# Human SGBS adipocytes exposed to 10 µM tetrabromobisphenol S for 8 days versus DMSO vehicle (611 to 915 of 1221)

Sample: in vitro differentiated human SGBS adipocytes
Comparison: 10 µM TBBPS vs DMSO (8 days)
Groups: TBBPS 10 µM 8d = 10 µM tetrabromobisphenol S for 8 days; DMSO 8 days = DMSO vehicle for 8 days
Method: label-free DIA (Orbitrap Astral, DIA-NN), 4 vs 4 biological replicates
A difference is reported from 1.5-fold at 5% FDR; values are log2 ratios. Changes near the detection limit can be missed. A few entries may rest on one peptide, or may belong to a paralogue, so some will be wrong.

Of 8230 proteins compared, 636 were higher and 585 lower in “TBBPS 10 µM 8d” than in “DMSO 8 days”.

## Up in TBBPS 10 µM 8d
gene_name	log2_fold_change	replicates_agreeing
ATOX1	+0.9	4/4
MTARC2	+0.9	4/4
ETFRF1	+0.9	4/4
PGM1	+0.9	4/4
CISD2	+0.9	4/4
TM7SF2	+0.9	4/4
CIAO2A	+0.9	4/4
AMBRA1	+0.9	4/4
TPT1	+0.9	4/4
DCTN2	+0.9	4/4
MTPN	+0.9	4/4
ZDHHC21	+0.9	4/4
EHHADH	+0.9	4/4
TRAF3IP2	+0.9	4/4
NDEL1	+0.9	4/4
MED30	+0.9	4/4
CUTA	+0.8	4/4
TIMM9	+0.8	4/4
AQP7	+0.8	4/4
SRP9	+0.8	4/4
STMN1	+0.8	4/4
PRKD3	+0.8	4/4
TRHDE	+0.8	4/4
ARL2BP	+0.8	4/4
SCP2	+0.8	4/4
DDO	+0.8	4/4
OR4K3	+0.8	2/2
GAS6	+0.8	4/4
HIRA	+0.8	4/4
TSKU	+0.8	4/4
RIDA	+0.8	4/4
SMIM20	+0.8	4/4
DCAF13	+0.8	4/4
TRIM44	+0.8	4/4
PTRHD1	+0.8	4/4
ATP6AP1	+0.8	4/4
RETSAT	+0.8	4/4
ACBD5	+0.8	4/4
FKBP14	+0.8	4/4
KHSRP	+0.8	4/4
ACAD11	+0.8	4/4
DMAC2L	+0.8	4/4
PLCXD1	+0.8	4/4
AK4	+0.8	4/4
CPT1B	+0.8	4/4
PFDN2	+0.8	4/4
CDK5RAP1	+0.8	4/4
IAH1	+0.8	4/4
PGRMC2	+0.8	4/4
MIEN1	+0.8	4/4
ABHD15	+0.8	4/4
UQCR11	+0.8	4/4
MAPK11	+0.8	4/4
DCAKD	+0.8	4/4
MOB3C	+0.8	4/4
DDHD2	+0.8	4/4
IER3IP1	+0.8	4/4
ALAS1	+0.8	4/4
GSTM4	+0.8	4/4
FKBP1A	+0.8	4/4
UBL7	+0.8	4/4
URM1	+0.8	4/4
ZYG11B	+0.8	4/4
RILP	+0.8	4/4
L2HGDH	+0.8	4/4
ZNF800	+0.8	4/4
TM7SF3	+0.8	4/4
ADAMTS12	+0.8	4/4
TMEM167B	+0.8	4/4
SUPT4H1	+0.8	4/4
PDK3	+0.8	4/4
GSTK1	+0.8	4/4
BORCS5	+0.8	4/4
NAXE	+0.8	4/4
KPNA5	+0.8	4/4
OXNAD1	+0.8	4/4
GRB2	+0.8	4/4
RNF185	+0.8	4/4
CYB5D2	+0.8	4/4
DDAH1	+0.8	4/4
BLTP3A	+0.8	4/4
ABCA3	+0.8	4/4
HIBADH	+0.8	4/4
MGMT	+0.8	4/4
UBE2N	+0.8	4/4
ANK3	+0.8	4/4
NAMPT	+0.8	4/4
SLC19A1	+0.8	4/4
RTRAF	+0.8	4/4
FBXO9	+0.8	4/4
TANC2	+0.8	4/4
DTNBP1	+0.8	4/4
RBM19	+0.8	4/4
SCCPDH	+0.8	4/4
RTL8C	+0.8	4/4
DCAF8	+0.8	4/4
PAFAH1B2	+0.8	4/4
PEX11A	+0.8	4/4
UBE2G1	+0.8	4/4
DBI	+0.8	4/4
PWP2	+0.8	4/4
FBP1	+0.8	4/4
UBE2R2	+0.8	4/4
ARID3A	+0.8	3/3
TXLNG	+0.8	4/4
PDE3B	+0.8	4/4
EI24	+0.8	4/4
ACADM	+0.8	4/4
PIH1D1	+0.8	4/4
CKMT2	+0.8	4/4
TRAPPC14	+0.8	4/4
ATP5F1D	+0.8	4/4
ACOT1	+0.8	4/4
RAD23A	+0.8	4/4
C1D	+0.8	4/4
ATP6AP2	+0.8	4/4
GSTM1	+0.8	4/4
HLA-A	+0.8	4/4
LIAS	+0.7	4/4
ADPRM	+0.7	4/4
TMOD1	+0.7	4/4
TECR	+0.7	4/4
ACSM3	+0.7	4/4
LSM7	+0.7	4/4
ENY2	+0.7	4/4
GATD3	+0.7	4/4
NOL7	+0.7	4/4
SH3PXD2A	+0.7	4/4
KANK1	+0.7	4/4
H3-3A	+0.7	4/4
ARHGAP32	+0.7	4/4
TMCO6	+0.7	4/4
UBE2F	+0.7	4/4
NSDHL	+0.7	4/4
LMTK2	+0.7	4/4
FAM3C	+0.7	4/4
NAP1L4	+0.7	4/4
SLC25A16	+0.7	4/4
FBXL15	+0.7	4/4
FAM241A	+0.7	4/4
TBL3	+0.7	4/4
ATP6AP1L	+0.7	3/3
MT-ND2	+0.7	4/4
POLD3	+0.7	4/4
MED4	+0.7	4/4
IDH3A	+0.7	4/4
SYAP1	+0.7	4/4
THOC2	+0.7	4/4
DECR2	+0.7	4/4
NDUFA4	+0.7	4/4
PNPO	+0.7	4/4
SKP1	+0.7	4/4

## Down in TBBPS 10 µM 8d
gene_name	log2_fold_change	replicates_agreeing
TRPM4	-0.8	4/4
RNF150	-0.8	3/3
CERT1	-0.8	4/4
CDS2	-0.8	4/4
ABCC1	-0.8	4/4
RAB11A	-0.8	4/4
RFTN2	-0.8	4/4
MAOB	-0.8	4/4
CES1	-0.8	4/4
PRPF40B	-0.8	4/4
AGL	-0.8	4/4
ARPC1B	-0.8	4/4
IRAK3	-0.8	4/4
CLEC3B	-0.8	4/4
PYGM	-0.8	4/4
ERBB2	-0.8	4/4
PPP1R3B	-0.8	4/4
TRIM47	-0.8	4/4
OSBPL5	-0.8	4/4
SDC3	-0.8	4/4
PIEZO1	-0.8	4/4
MAD2L1	-0.8	4/4
NRP2	-0.8	4/4
ALCAM	-0.8	4/4
PPP1R13L	-0.8	4/4
NUDT4B	-0.8	4/4
HOMER3	-0.8	4/4
PLEC	-0.8	4/4
CA12	-0.8	4/4
MCM5	-0.8	4/4
PLEKHO2	-0.8	4/4
SLC7A5	-0.8	4/4
ALKBH1	-0.8	4/4
ZYX	-0.8	4/4
CACNA2D1	-0.8	4/4
NAV3	-0.8	4/4
TRIM3	-0.8	4/4
LTBP3	-0.8	4/4
PLD2	-0.8	4/4
IFI16	-0.8	4/4
LDB1	-0.8	4/4
LMO7	-0.8	4/4
EPS8	-0.8	4/4
MPDZ	-0.8	4/4
ACSS3	-0.8	4/4
RIN1	-0.8	4/4
MARK4	-0.8	4/4
SLFN5	-0.8	4/4
CAPN2	-0.8	4/4
TRIM2	-0.8	4/4
HMGB1	-0.8	4/4
SIRPA	-0.8	4/4
ATL1	-0.8	4/4
FAM107B	-0.8	4/4
ZBED1	-0.8	4/4
PHKA1	-0.8	4/4
RIPOR1	-0.7	4/4
GSN	-0.7	4/4
FLNA	-0.7	4/4
MYH9	-0.7	4/4
C1R	-0.7	4/4
NADSYN1	-0.7	4/4
APOBEC3C	-0.7	4/4
CXXC5	-0.7	3/3
TMED3	-0.7	4/4
PTK7	-0.7	4/4
ITGB5	-0.7	4/4
RRAS2	-0.7	4/4
FTSJ3	-0.7	4/4
DOK1	-0.7	4/4
SGCE	-0.7	4/4
ECM1	-0.7	4/4
HNMT	-0.7	4/4
EFS	-0.7	4/4
DYSF	-0.7	4/4
SUN2	-0.7	4/4
DIAPH2	-0.7	4/4
DBN1	-0.7	4/4
SPARC	-0.7	4/4
KANK2	-0.7	4/4
MAN1A1	-0.7	4/4
MYOF	-0.7	4/4
GOLIM4	-0.7	4/4
GLA	-0.7	4/4
PHYHD1	-0.7	4/4
GYG2	-0.7	4/4
MPZL1	-0.7	4/4
SASH1	-0.7	4/4
RASSF4	-0.7	4/4
FAT1	-0.7	4/4
FUT8	-0.7	4/4
IFI35	-0.7	4/4
PLS3	-0.7	4/4
ZNF330	-0.7	4/4
SLC1A4	-0.7	4/4
STK17A	-0.7	4/4
CD248	-0.7	4/4
RASA3	-0.7	4/4
DDB2	-0.7	4/4
ITPR1	-0.7	4/4
STING1	-0.7	4/4
STX2	-0.7	4/4
SLC9A9	-0.7	4/4
S100A4	-0.7	4/4
TRIM23	-0.7	4/4
EEA1	-0.7	4/4
CELF2	-0.7	4/4
CRBN	-0.7	4/4
ALDH1L2	-0.7	4/4
COBLL1	-0.7	4/4
XPC	-0.7	4/4
PRUNE2	-0.7	4/4
CDH11	-0.7	4/4
FHL2	-0.7	4/4
NPR2	-0.7	4/4
MFGE8	-0.7	4/4
SEPTIN5	-0.7	4/4
AHNAK2	-0.7	4/4
RALA	-0.7	4/4
NIBAN2	-0.7	4/4
MCM6	-0.7	4/4
PAWR	-0.7	4/4
MARK3	-0.7	4/4
C1GALT1	-0.7	4/4
MAP1B	-0.7	4/4
CBS	-0.7	4/4
PIP4P2	-0.7	4/4
RIGI	-0.7	4/4
HK2	-0.7	4/4
AKAP12	-0.7	4/4
NME2P1	-0.7	4/4
CALD1	-0.7	4/4
CSRP2	-0.7	4/4
LIMS2	-0.7	4/4
DCK	-0.7	4/4
SH3BP2	-0.7	4/4
NFIX	-0.7	4/4
TMEM69	-0.7	4/4
PDE1C	-0.7	4/4
MYO1D	-0.7	4/4
CYB561	-0.7	4/4
SNX7	-0.7	4/4
CTSK	-0.7	4/4
ACTR1B	-0.7	4/4
DNAJC5	-0.7	4/4
MAP3K20	-0.7	4/4
CCN2	-0.7	4/4
WIPI1	-0.7	4/4
LRRFIP2	-0.7	4/4
VKORC1	-0.7	4/4
SAMD9L	-0.7	4/4
TNFSF4	-0.7	4/4
CBX5	-0.7	4/4